SM 18:1;O2/18:0

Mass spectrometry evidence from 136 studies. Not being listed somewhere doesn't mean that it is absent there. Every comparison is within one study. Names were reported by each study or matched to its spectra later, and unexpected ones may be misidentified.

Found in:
* blood plasma (Homo sapiens); 23 studies
* blood serum (Mus musculus); 11 studies
* blood plasma (Mus musculus); 9 studies
* liver (Mus musculus); 7 studies
* blood serum (Homo sapiens); 6 studies
* brain (Mus musculus); 6 studies
* cerebral cortex (Mus musculus); 4 studies
* feces (Homo sapiens); 3 studies
* heart (Mus musculus); 3 studies
* lung (Mus musculus); 3 studies
* cecal contents (Mus musculus); 3 studies
* hippocampus (Mus musculus); 3 studies
* blood plasma (Rattus norvegicus); 3 studies
* liver (Homo sapiens); 2 studies
* iPSC-derived microglia (Homo sapiens); 2 studies
* skeletal muscle (Mus musculus); 2 studies
* basal ganglia (Mus musculus); 2 studies
* cerebellum (Mus musculus); 2 studies
* hypothalamus (Mus musculus); 2 studies
* medulla (Mus musculus); 2 studies
* midbrain (Mus musculus); 2 studies
* olfactory bulb (Mus musculus); 2 studies
* pons (Mus musculus); 2 studies
* thalamus (Mus musculus); 2 studies
* spinal cord (Mus musculus); 2 studies
* cerebrum (Mus musculus); 2 studies
* right ventricle (Ovis aries); 2 studies
* right ventricle (Rattus norvegicus); 2 studies
* feces (microbial community with Homo sapiens); 2 studies
* skeletal muscle (Bos taurus); 1 study
* MDCK cells (Canis lupus familiaris); 1 study
* larva (Danio rerio); 1 study
* scalp (Homo sapiens); 1 study
* dried blood spots (Homo sapiens); 1 study
* urine (Homo sapiens); 1 study
* dedifferentiated liposarcoma cells (Homo sapiens); 1 study
* dermal fibroblasts (Homo sapiens); 1 study
* melanoma xenograft tumor (Homo sapiens with Mus musculus); 1 study
* esophagus (Homo sapiens); 1 study
* Jurkat cells (Homo sapiens); 1 study
* activated T cell blasts (Homo sapiens); 1 study
* HOG cells (Homo sapiens); 1 study
* bone (Homo sapiens); 1 study
* brain organoids (Homo sapiens); 1 study
* superior frontal grey matter (Homo sapiens); 1 study
* superior frontal white matter (Homo sapiens); 1 study
* superior parietal grey matter (Homo sapiens); 1 study
* superior parietal white matter (Homo sapiens); 1 study
* fallopian tube epithelial cells (Homo sapiens); 1 study
* ovarian cancer cells (Homo sapiens); 1 study
* hippocampus (Homo sapiens); 1 study
* red blood cells (Homo sapiens); 1 study
* cerebrospinal fluid (Homo sapiens); 1 study
* U2OS cells (Homo sapiens); 1 study
* MCF-7 cells (Homo sapiens); 1 study
* T-47D cells (Homo sapiens); 1 study
* A549 cells (Homo sapiens); 1 study
* T3M4 cells (Homo sapiens); 1 study
* temporal cortex (Brodmann area 38) (Homo sapiens); 1 study
* HEK293 cells (Homo sapiens); 1 study
* dorsolateral prefrontal cortex (Homo sapiens); 1 study
* glioblastoma stem cells (Homo sapiens); 1 study
* microglia (Homo sapiens); 1 study
* brain (Mesocricetus auratus); 1 study
* adrenal gland (Mus musculus); 1 study
* ear skin (Mus musculus); 1 study
* hindbrain (Mus musculus); 1 study
* cecal contents (Mus musculus with Clostridioides difficile); 1 study
* epididymal adipose tissue (Mus musculus); 1 study
* RAW264.7 cells (Mus musculus); 1 study
* bone marrow-derived macrophages (Mus musculus); 1 study
* liver tumor (Mus musculus); 1 study
* blood plasma (Mus musculus with Plasmodium chabaudi); 1 study
* cortical neurons (Mus musculus); 1 study
* cecum (Mus musculus with Escherichia coli); 1 study
* cecum (Mus musculus); 1 study
* spleen B cells (Mus musculus); 1 study
* lung airways (Mus musculus); 1 study
* isocortex (Mus musculus); 1 study
* blood serum (Mus musculus with Toxoplasma gondii); 1 study
* cultured kidney cells (Mus musculus); 1 study
* lung (Mus musculus with Mycobacterium tuberculosis); 1 study
* colon mucosa (Mus musculus); 1 study
* inguinal adipose tissue (Mus musculus); 1 study
* perigonadal adipose tissue (Mus musculus); 1 study
* stomach contents (Mus musculus); 1 study
* proximal small intestine contents (Mus musculus); 1 study
* mid small intestine contents (Mus musculus); 1 study
* distal small intestine contents (Mus musculus); 1 study
* colon contents (Mus musculus); 1 study
* bronchoalveolar lavage fluid (Mus musculus); 1 study
* mPDAC1 cells (Mus musculus); 1 study
* pancreatic cancer cells (Mus musculus); 1 study
* extensor digitorum longus muscle (Mus musculus); 1 study
* soleus muscle (Mus musculus); 1 study
* gastrocnemius muscle (Mus musculus); 1 study
* CD4+ T cells (Mus musculus); 1 study
* red blood cells (Mus musculus); 1 study
* portal vein plasma (Mus musculus); 1 study
* microglia (Mus musculus); 1 study
* cortex (Mus musculus); 1 study
* spleen (Myotis lucifugus); 1 study
* spleen (Myotis lucifugus with Pseudogymnoascus destructans); 1 study
* white adipose tissue (Myotis lucifugus); 1 study
* optic tectum (Xenopus laevis); 1 study

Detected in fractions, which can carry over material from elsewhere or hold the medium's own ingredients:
* corpus luteum, lipid droplets (Bos taurus); 1 study
* culture medium (Homo sapiens); 1 study
* SH-SY5Y cells, endolysosomes (Homo sapiens); 1 study
* U2OS cells, mitochondria (Homo sapiens); 1 study
* U2OS cells, SMA-solubilized mitochondrial membranes (Homo sapiens); 1 study
* frontal cortex, extracellular vesicles (Homo sapiens); 1 study
* RAW264.7 cells, dense microsomes (Mus musculus); 1 study
* RAW264.7 cells, mitochondria (Mus musculus); 1 study
* RAW264.7 cells, nucleus (Mus musculus); 1 study
* RAW264.7 cells, plasma membrane (Mus musculus); 1 study
* endothelial cells, extracellular vesicles (Mus musculus); 1 study
* heart, mitochondria (Mus musculus); 1 study
* skeletal muscle, mitochondria (Mus musculus); 1 study

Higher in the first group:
* pansteatitis vs healthy, in males, in adipose tissue of wild-caught male Mozambique tilapia from Loskop Dam: 33x (n=9)
* high-fat diet with placebo vs chow diet, in plasma of C57BL/6J mice from Jackson Laboratory: 1.6x (n=3)
* high-fat diet with placebo vs chow diet, in plasma of 129S6/SvEvTac mice from Taconic Farms: 2.3x (n=4)
* long-chain triglyceride ketogenic diet vs control diet, in plasma of mice bearing A375 human melanoma xenografts: 4.9x (n=11)
* LCT-MCT ketogenic diet vs control diet, in plasma of mice bearing A375 human melanoma xenografts: 3.7x (n=10)
* long-chain triglyceride ketogenic diet vs control diet, in plasma of mice bearing WM3000 human melanoma xenografts: 4.8x (n=12)
* LCT-MCT ketogenic diet vs control diet, in plasma of mice bearing WM3000 human melanoma xenografts: 3.7x (n=12); this study has 4 more such comparisons
* ozone vs air exposure, both on normal drinking water, in serum of adult male C57BL/6J mice: 1.6x (n=8)
* high-fat diet vs chow diet, both with plain water, in serum of adult male C57BL/6 mice: 1.6x (n=11)
* Sob-AM2 chow vs control chow in Cre-positive mice, 18 weeks after tamoxifen, in serum of Plp1-iCKO-Myrf mice: 2.6x (n=8)
* metronidazole vs placebo, both on high-fat diet, in cecal contents of C57BL/6J mice: 4.1x (n=4)
* vancomycin vs placebo, both on high-fat diet, in cecal contents of C57BL/6J mice: 6.6x (n=4)
* 30 h after C. difficile challenge vs before challenge, in cecal content of cefoperazone-treated adult C57BL/6 mice: 2.3x (n=7)
* restraint stress (sampled immediately) vs naive, in colonic mucosa of adult male conventional C57BL/6J mice: 1.5x (n=7)
* chronic 10% CCl4 vs olive oil control, in liver of adult male mice: 1.7x (n=6)
* high-fat diet vs control diet after lactation, control diet from mother and during lactation, in liver of adult male C57BL/6JRcc mice: 2.2x (n=3)
* maternal high-fat diet vs maternal control diet, offspring on control diet, in liver of adult male C57BL/6 mice: 1.8x (n=5)
* high-fat diet for mother and offspring vs control diet for both, in liver of adult male C57BL/6 mice: 2.9x (n=4)
* tumor vs adjacent liver, high fat diet with diethylnitrosamine, in hepatocellular carcinoma tumor tissue of adult male C57BL/6N mice vs liver of adult male C57BL/6N mice: 2x (n=4)
* arginine supplementation (1.149 mM) vs none, in TIFM with lipid-replete serum, in KrasG12D; Trp53-null mouse pancreatic ductal adenocarcinoma cells (mPDAC1) cultured in TIFM supplemented with 1.149 mM arginine vs KrasG12D; Trp53-null mouse pancreatic ductal adenocarcinoma cells (mPDAC1) cultured in TIFM: 2x (n=3)

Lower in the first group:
* cirrhosis vs normal liver histology, in blood plasma from adult patients undergoing surgery: 2.3x (n=20)
* vegan diet vs omnivore diet, day 5, in blood plasma of healthy adult volunteers: 1.8x (n=9)
* sepsis-induced indirect (extrapulmonary) ARDS vs healthy controls, in serum of adult people: 2x (n=30)
* TLR4 ligand plus interferon-gamma vs untreated, in IFNAR knockout cells, in bone marrow-derived macrophages from C57BL/6J mice, IFNAR knockout: 1.6x (n=4)
* PTEN and TP53 knockout vs wild type, both 1 month old, in human iPSC-derived brain organoids: 2.4x (n=5)
* PTEN and TP53 knockout vs wild type, both 4 months old, in human iPSC-derived brain organoids: 3.1x (n=5)
* PTEN, TP53, CDKN2A and CDKN2B knockout vs wild type, both 4 months old, in human iPSC-derived brain organoids: 3.4x (n=5)
* Th17 conditions vs no added cytokines, wild type, in in vitro differentiated CD4+ T cells from wild-type C57BL/6 mice: 2.5x (n=3)
* high-fat diet (placebo water) vs chow diet, in cecal contents of 129S6/SvEvTac mice: 4.2x (n=4)
* high-fat diet (placebo water) vs chow diet, in cecal contents of C57BL/6J mice: 2.1x (n=3)
* exclusive enteral nutrition diet vs omnivore diet, in stool of healthy adult volunteers: 1.9x (n=10)
* vegan diet vs omnivore diet, in stool of healthy adult volunteers: 6.1x (n=8)
* CMPD1 (25 µM, 14 days) persister cells vs untreated parent cells, in human RKI1 patient-derived glioblastoma stem cells: 35x (n=3)
* macrophage Hif1a knockout vs wild type, maternal high-fat diet and control diet for offspring, in liver of adult male C57BL/6 mice: 1.9x (n=5)
* house dust mite sensitization vs saline, filtered air, in microdissected lung airways of adult male BALB/c mice: 3.4x (n=8)
* Cre-positive (Myrf loss) vs Cre-negative, 18 weeks after tamoxifen, in spinal cord of Plp1-iCKO-Myrf mice: 1.6x (n=8)
* dimerizer (24 h) vs untreated, in human U2OS osteosarcoma cells expressing Dmr-PERK: 1.5x (n=3)